APMAP Adipocyte plasma membrane-associated protein, Felis catus

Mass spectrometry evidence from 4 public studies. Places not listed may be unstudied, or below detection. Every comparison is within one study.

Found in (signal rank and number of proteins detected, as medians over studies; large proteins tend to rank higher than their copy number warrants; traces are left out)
* adipose tissue [rank 31 of 350 (1 study)]
* oocytes [rank 500 of 3200 (1 study)]
* renal cortex [rank 480 of 2600 (1 study)]
* renal medulla [rank 620 of 2400 (1 study)]
* heart [rank 350 of 530 (1 study)]
* skeletal muscle [rank 930 of 2100 (1 study)]
* connective tissue [rank 880 of 1800 (1 study)]